Human stem cell-derived myotubes: testosterone, follistatin and myokine cocktail versus untreated (rows 1–160 of 320)

Skeletal muscle cells were derived from GENEA016 human embryonic stem cells. At the myotube stage they were cultured for 96 hours with or without a combination of testosterone, follistatin and a myokine cocktail (creatine, IL-6, IL-4, BDNF and VEGF). Testosterone acts through the androgen receptor. Follistatin sequesters myostatin and activin, which restrain muscle growth.

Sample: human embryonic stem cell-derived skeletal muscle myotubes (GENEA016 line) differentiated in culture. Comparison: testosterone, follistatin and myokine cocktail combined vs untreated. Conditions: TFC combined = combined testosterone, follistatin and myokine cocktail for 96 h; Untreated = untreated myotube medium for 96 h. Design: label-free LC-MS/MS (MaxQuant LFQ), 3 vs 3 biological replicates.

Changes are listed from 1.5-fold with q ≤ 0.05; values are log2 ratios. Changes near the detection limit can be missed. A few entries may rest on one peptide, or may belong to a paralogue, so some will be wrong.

Of 3886 proteins compared, 185 were higher and 135 lower in “TFC combined” than in “Untreated”.

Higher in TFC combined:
CAPN3 (Calpain-3) [P20807]: +3.5, 3/3 agree, q=6e-05; C3 (Complement C3) [P01024]: +3.3, 3/3 agree, q=2e-05; MYH7/MYH16 (Myosin-7) [P12883]: +3.3, 3/3 agree, q=2e-05; ACTN3 (Alpha-actinin-3) [Q08043]: +3.0, 3/3 agree, q=2e-05; HSPB2 (Heat shock protein beta-2) [Q16082]: +2.6, 3/3 agree, q=0.006; CKMT2 (Creatine kinase S-type, mitochondrial) [P17540]: +2.3, 3/3 agree, q=0.0001; IL17B (Interleukin-17B) [Q9UHF5]: +2.2, 3/3 agree, q=0.0009; TNFRSF21 (Tumor necrosis factor receptor superfamily member 21) [O75509]: +2.1, 3/3 agree, q=0.0005; MYL3 (Myosin light chain 3) [P08590]: +2.1, 3/3 agree, q=0.0003; MYOM3 (Myomesin-3) [Q5VTT5]: +2.0, 3/3 agree, q=0.0001; MYOM2 (Myomesin-2) [P54296]: +2.0, 3/3 agree, q=9e-05; MYBPC2 (Myosin-binding protein C, fast-type) [Q14324]: +1.9, 3/3 agree, q=0.0005; MYOT (Myotilin) [Q9UBF9]: +1.8, 3/3 agree, q=6e-05; MYOM1 (Myomesin-1) [P52179]: +1.8, 3/3 agree, q=5e-05; MAOA (Amine oxidase [flavin-containing] A) [P21397]: +1.8, 2/2 agree, q=0.004; MYL6B (Myosin light chain 6B) [P14649]: +1.8, 3/3 agree, q=2e-05; MYH8 (Myosin-8) [P13535]: +1.8, 3/3 agree, q=4e-05; FHL1 (Four and a half LIM domains protein 1) [Q13642]: +1.7, 3/3 agree, q=0.0002.
CST3 (Cystatin-C) [P01034]: +1.7, 3/3 agree, q=0.001; LMOD2 (Leiomodin-2) [Q6P5Q4]: +1.7, 3/3 agree, q=0.005; LDB3 (LIM domain-binding protein 3) [O75112]: +1.7, 3/3 agree, q=2e-05; CRYAB (Alpha-crystallin B chain) [P02511]: +1.7, 3/3 agree, q=0.0003; CSRP3 (Cysteine and glycine-rich protein 3) [P50461]: +1.6, 3/3 agree, q=0.0003; CASQ2 (Calsequestrin-2) [O14958]: +1.6, 3/3 agree, q=0.0004; ACTA1 (Actin, alpha skeletal muscle) [P68133]: +1.6, 3/3 agree, q=0.001; NDRG2 (Protein NDRG2) [Q9UN36]: +1.6, 3/3 agree, q=0.004; C4A/C4B (Complement C4-A) [P0C0L4]: +1.6, 3/3 agree, q=0.0001; HRC (Sarcoplasmic reticulum histidine-rich calcium-binding protein) [P23327]: +1.6, 3/3 agree, q=0.0004; PVALB (Parvalbumin alpha) [P20472]: +1.5, 3/3 agree, q=0.0003; ALPK3 (Alpha-protein kinase 3) [Q96L96]: +1.5, 3/3 agree, q=0.0003; TMT1A (Thiol S-methyltransferase TMT1A) [Q9H8H3]: +1.5, 3/3 agree, q=0.006; TMEM38A (Trimeric intracellular cation channel type A) [Q9H6F2]: +1.5, 3/3 agree, q=0.0003; MPC2 (Mitochondrial pyruvate carrier 2) [O95563]: +1.5, 3/3 agree, q=0.0004; MYL1 (Myosin light chain 1/3, skeletal muscle isoform) [P05976]: +1.5, 3/3 agree, q=0.0001; ATP8A1 (Phospholipid-transporting ATPase IA) [Q9Y2Q0]: +1.5, 3/3 agree, q=0.001; LOXL4 (Lysyl oxidase homolog 4) [Q96JB6]: +1.5, 3/3 agree, q=0.0009.
NQO1 (NAD(P)H dehydrogenase [quinone] 1) [P15559]: +1.5, 3/3 agree, q=0.0002; MYL11 (Myosin regulatory light chain 11) [Q96A32]: +1.5, 3/3 agree, q=0.0006; BAG2 (BAG family molecular chaperone regulator 2) [O95816]: +1.5, 3/3 agree, q=0.007; CKM (Creatine kinase M-type) [P06732]: +1.4, 3/3 agree, q=0.0001; PLTP (Phospholipid transfer protein) [P55058]: +1.4, 3/3 agree, q=0.001; SRL (Sarcalumenin) [Q86TD4]: +1.4, 3/3 agree, q=0.0001; SLC5A3 (Sodium/myo-inositol cotransporter) [P53794]: +1.4, 3/3 agree, q=0.005; PYGM (Glycogen phosphorylase, muscle form) [P11217]: +1.4, 3/3 agree, q=0.008; ARVCF (Splicing regulator ARVCF) [O00192]: +1.4, 3/3 agree, q=0.0004; ZMYM2 (Zinc finger MYM-type protein 2) [Q9UBW7]: +1.4, 2/2 agree, q=0.01; APOE (Apolipoprotein E) [P02649]: +1.4, 3/3 agree, q=0.0001; RRAD (GTP-binding protein RAD) [P55042]: +1.4, 3/3 agree, q=0.004; COL6A3 (Collagen alpha-3(VI) chain) [P12111]: +1.3, 3/3 agree, q=0.0001; EIF2AK4 (eIF-2-alpha kinase GCN2) [Q9P2K8]: +1.3, 3/3 agree, q=0.0004; NEB (Nebulin) [P20929]: +1.3, 3/3 agree, q=0.0004; DPYSL5 (Dihydropyrimidinase-related protein 5) [Q9BPU6]: +1.3, 3/3 agree, q=0.0001; TIMP1 (Metalloproteinase inhibitor 1) [P01033]: +1.3, 3/3 agree, q=0.002; APOBEC2 (C->U-editing enzyme APOBEC-2) [Q9Y235]: +1.3, 3/3 agree, q=0.0003.
TNNI2 (Troponin I, fast skeletal muscle) [P48788]: +1.3, 3/3 agree, q=0.01; MMP1 (Interstitial collagenase) [P03956]: +1.3, 3/3 agree, q=0.0004; ACADM (Medium-chain specific acyl-CoA dehydrogenase, mitochondrial) [P11310]: +1.2, 3/3 agree, q=0.005; ENO3 (Beta-enolase) [P13929]: +1.2, 3/3 agree, q=0.0001; TEP1 (Telomerase protein component 1) [Q99973]: +1.2, 3/3 agree, q=0.001; OBSL1 (Obscurin-like protein 1) [O75147]: +1.2, 3/3 agree, q=0.0004; TUBA8 (Tubulin alpha-8 chain) [Q9NY65]: +1.2, 3/3 agree, q=0.006; KLHL40 (Kelch-like protein 40) [Q2TBA0]: +1.2, 3/3 agree, q=0.0007; OBSCN (Obscurin) [Q5VST9]: +1.2, 3/3 agree, q=9e-05; EEF1A2 (Elongation factor 1-alpha 2) [Q05639]: +1.2, 3/3 agree, q=0.002; PPM1E (Protein phosphatase 1E) [Q8WY54]: +1.1, 3/3 agree, q=0.005; SERPINF1 (Pigment epithelium-derived factor) [P36955]: +1.1, 3/3 agree, q=0.001; TTN (Titin) [Q8WZ42]: +1.1, 3/3 agree, q=3e-05; SYNJ2BP (Synaptojanin-2-binding protein) [P57105]: +1.1, 3/3 agree, q=0.004; CARNS1 (Carnosine synthase 1) [A5YM72]: +1.1, 3/3 agree, q=0.006; TPM1 (Tropomyosin alpha-1 chain) [P09493]: +1.1, 3/3 agree, q=0.008; IGF2 (Insulin-like growth factor 2) [P01344]: +1.1, 2/2 agree, q=0.01; SPON2 (Spondin-2) [Q9BUD6]: +1.1, 3/3 agree, q=0.0006.
SEC11B (Putative signal peptidase complex catalytic subunit SEC11B) [P0C7V7]: +1.1, 2/2 agree, q=0.002; MYL4 (Myosin light chain 4) [P12829]: +1.1, 3/3 agree, q=0.002; DAG1 (Dystroglycan 1) [Q14118]: +1.1, 3/3 agree, q=0.002; MYH3/MYH7B (Myosin-3) [P11055]: +1.0, 3/3 agree, q=0.0003; PCBD2 (Pterin-4-alpha-carbinolamine dehydratase 2) [Q9H0N5]: +1.0, 3/3 agree, q=0.004; SMPX (Small muscular protein) [Q9UHP9]: +1.0, 3/3 agree, q=0.0004; FN1 (Fibronectin) [P02751]: +1.0, 3/3 agree, q=6e-05; TSPO (Translocator protein) [P30536]: +1.0, 3/3 agree, q=0.03.

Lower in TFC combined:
MATN2 (Matrilin-2) [O00339]: -2.2, 2/2 agree, q=0.002; FEN1 (Flap endonuclease 1) [P39748]: -2.0, 3/3 agree, q=0.0004; POLD1 (DNA polymerase delta catalytic subunit) [P28340]: -1.7, 3/3 agree, q=0.005; BANF1 (Barrier-to-autointegration factor) [O75531]: -1.6, 3/3 agree, q=0.0003; FHIP2B (FHF complex subunit HOOK-interacting protein 2B) [Q86V87]: -1.6, 3/3 agree, q=0.002; UBR5 (E3 ubiquitin-protein ligase UBR5) [O95071]: -1.4, 3/3 agree, q=0.01; H1-1 (Histone H1.1) [Q02539]: -1.3, 2/2 agree, q=0.002; SLC2A1 (Solute carrier family 2, facilitated glucose transporter member 1) [P11166]: -1.3, 3/3 agree, q=0.0005; HTRA1 (Serine protease HTRA1) [Q92743]: -1.3, 3/3 agree, q=6e-05; SULF2 (Extracellular sulfatase Sulf-2) [Q8IWU5]: -1.2, 3/3 agree, q=0.0007; SRR (Serine racemase) [Q9GZT4]: -1.2, 3/3 agree, q=0.003; ITPRID2 (Protein ITPRID2) [P28290]: -1.2, 2/2 agree, q=0.01; RBM3 (RNA-binding protein 3) [P98179]: -1.2, 3/3 agree, q=0.0007; CHD1L (Chromodomain-helicase-DNA-binding protein 1-like) [Q86WJ1]: -1.2, 3/3 agree, q=0.01; SRRM1 (Serine/arginine repetitive matrix protein 1) [Q8IYB3]: -1.2, 3/3 agree, q=0.0007; RIN1 (Ras and Rab interactor 1) [Q13671]: -1.2, 3/3 agree, q=0.004; ALCAM (CD166 antigen) [Q13740]: -1.2, 3/3 agree, q=0.02; SERPINB2 (Plasminogen activator inhibitor 2) [P05120]: -1.1, 3/3 agree, q=0.0002; TRA2A (Transformer-2 protein homolog alpha) [Q13595]: -1.1, 3/3 agree, q=0.001; ITGA2 (Integrin alpha-2) [P17301]: -1.1, 3/3 agree, q=0.0003; NCAPD2/FKBP4 (Condensin complex subunit 1) [Q15021]: -1.1, 3/3 agree, q=0.003; ADGRG1 (Adhesion G-protein coupled receptor G1) [Q9Y653]: -1.1, 3/3 agree, q=0.02; MCM7 (DNA replication licensing factor MCM7) [P33993]: -1.1, 3/3 agree, q=0.0007; COL5A2 (Collagen alpha-2(V) chain) [P05997]: -1.1, 3/3 agree, q=0.01; UPP1 (Uridine phosphorylase 1) [Q16831]: -1.1, 3/3 agree, q=0.02; PROCR (Endothelial protein C receptor) [Q9UNN8]: -1.1, 3/3 agree, q=0.003.
TXNIP (Thioredoxin-interacting protein) [Q9H3M7]: -1.0, 3/3 agree, q=0.001; RRP1B (Ribosomal RNA processing protein 1 homolog B) [Q14684]: -1.0, 3/3 agree, q=0.01; HDGFL2 (Hepatoma-derived growth factor-related protein 2) [Q7Z4V5]: -1.0, 3/3 agree, q=0.003; RASA3 (Ras GTPase-activating protein 3) [Q14644]: -1.0, 2/2 agree, q=0.04; FTH1 (Ferritin heavy chain) [P02794]: -1.0, 3/3 agree, q=0.005; TPBG (Trophoblast glycoprotein) [Q13641]: -1.0, 3/3 agree, q=0.006; COL1A1 (Collagen alpha-1(I) chain) [P02452]: -1.0, 3/3 agree, q=0.0007; SMC2 (Structural maintenance of chromosomes protein 2) [O95347]: -1.0, 3/3 agree, q=0.002; NDRG1 (Protein NDRG1) [Q92597]: -1.0, 3/3 agree, q=0.0008; PNP (Purine nucleoside phosphorylase) [P00491]: -1.0, 3/3 agree, q=0.001; LRRC17 (Leucine-rich repeat-containing protein 17) [Q8N6Y2]: -1.0, 2/2 agree, q=0.02; RFC5 (Replication factor C subunit 5) [P40937]: -1.0, 3/3 agree, q=0.02; ITGA3 (Integrin alpha-3) [P26006]: -1.0, 3/3 agree, q=0.0004; GJA1 (Gap junction alpha-1 protein) [P17302]: -1.0, 3/3 agree, q=0.007; PAPSS1 (Bifunctional 3'-phosphoadenosine 5'-phosphosulfate synthase 1) [O43252]: -1.0, 3/3 agree, q=0.003; HTRA3 (Serine protease HTRA3) [P83110]: -0.9, 3/3 agree, q=0.004; MCM6 (DNA replication licensing factor MCM6) [Q14566]: -0.9, 3/3 agree, q=0.002; H2AC20/H2AC18/H2AC14/… (Histone H2A type 2-C) [Q16777]: -0.9, 3/3 agree, q=0.001; THOC1 (THO complex subunit 1) [Q96FV9]: -0.9, 3/3 agree, q=0.02; MLPH (Melanophilin) [Q9BV36]: -0.9, 3/3 agree, q=0.01; ITPR3 (Inositol 1,4,5-trisphosphate-gated calcium channel ITPR3) [Q14573]: -0.9, 3/3 agree, q=0.0007; CEBPZOS (Protein CEBPZOS) [A8MTT3]: -0.9, 3/3 agree, q=0.007; MCM4 (DNA replication licensing factor MCM4) [P33991]: -0.9, 3/3 agree, q=0.004; DDB2 (DNA damage-binding protein 2) [Q92466]: -0.9, 3/3 agree, q=0.01; SNRPB/SNRPN (Small nuclear ribonucleoprotein-associated proteins B and B') [P14678]: -0.9, 3/3 agree, q=0.0003; NMES1 (Normal mucosa of esophagus-specific gene 1 protein) [Q9C002]: -0.9, 3/3 agree, q=0.01.
MCM2 (DNA replication licensing factor MCM2) [P49736]: -0.9, 3/3 agree, q=0.0007; TRA2B (Transformer-2 protein homolog beta) [P62995]: -0.9, 3/3 agree, q=0.005; SRSF6/SRSF4 (Serine/arginine-rich splicing factor 6) [Q13247]: -0.9, 3/3 agree, q=0.0004; PDK1 ([Pyruvate dehydrogenase (acetyl-transferring)] kinase isozyme 1, mitochondrial) [Q15118]: -0.9, 3/3 agree, q=0.002; ZFP36L1 (mRNA decay activator protein ZFP36L1) [Q07352]: -0.9, 3/3 agree, q=0.004; TP53BP2 (Apoptosis-stimulating of p53 protein 2) [Q13625]: -0.9, 2/2 agree, q=0.02; OAT (Ornithine aminotransferase, mitochondrial) [P04181]: -0.9, 3/3 agree, q=0.002; B9D1 (B9 domain-containing protein 1) [Q9UPM9]: -0.9, 2/2 agree, q=0.02; YTHDC2 (3'-5' RNA helicase YTHDC2) [Q9H6S0]: -0.8, 3/3 agree, q=0.006; SULT1A4/SULT1A3/SULT1A1/… (Sulfotransferase 1A4) [P0DMN0]: -0.8, 3/3 agree, q=0.03; SRSF9 (Serine/arginine-rich splicing factor 9) [Q13242]: -0.8, 3/3 agree, q=0.03; PNN (Pinin) [Q9H307]: -0.8, 3/3 agree, q=0.005; TAGLN2/TAGLN3 (Transgelin-2) [P37802]: -0.8, 3/3 agree, q=0.002; KYAT3 (Kynurenine--oxoglutarate transaminase 3) [Q6YP21]: -0.8, 3/3 agree, q=0.001; THRAP3 (Thyroid hormone receptor-associated protein 3) [Q9Y2W1]: -0.8, 3/3 agree, q=0.003; IQSEC1 (IQ motif and SEC7 domain-containing protein 1) [Q6DN90]: -0.8, 3/3 agree, q=0.01; PLOD2 (Procollagen-lysine,2-oxoglutarate 5-dioxygenase 2) [O00469]: -0.8, 3/3 agree, q=0.001; H2BC14/H2BC15/H2BC9/… (Histone H2B type 1-M) [Q99879]: -0.8, 3/3 agree, q=0.001; TNS3 (Tensin-3) [Q68CZ2]: -0.8, 3/3 agree, q=0.002; NOTCH3 (Neurogenic locus notch homolog protein 3) [Q9UM47]: -0.8, 3/3 agree, q=0.006; SRSF7 (Serine/arginine-rich splicing factor 7) [Q16629]: -0.8, 3/3 agree, q=0.0009; POLD2 (DNA polymerase delta subunit 2) [P49005]: -0.8, 3/3 agree, q=0.01; H1-5 (Histone H1.5) [P16401]: -0.8, 3/3 agree, q=0.001; SNX29 (Sorting nexin-29) [Q8TEQ0]: -0.8, 3/3 agree, q=0.03; WBP11 (WW domain-binding protein 11) [Q9Y2W2]: -0.8, 3/3 agree, q=0.01; GPATCH8 (G patch domain-containing protein 8) [Q9UKJ3]: -0.8, 3/3 agree, q=0.04.
TPR (Nucleoprotein TPR) [P12270]: -0.8, 3/3 agree, q=0.04; GFPT2 (Glutamine--fructose-6-phosphate aminotransferase [isomerizing] 2) [O94808]: -0.8, 3/3 agree, q=0.02.

Proteins that rise include sarcomeric components such as myomesins, myotilin, skeletal alpha-actin, slow and perinatal myosins and alpha-actinin-3, along with calcium-handling proteins such as calsequestrin-2 and parvalbumin. This points to more mature myotubes. DNA replication proteins (POLD1, MCM7, FEN1) and several histones fall, consistent with fewer dividing cells. Follistatin is a component of the mix and may drive much of this response.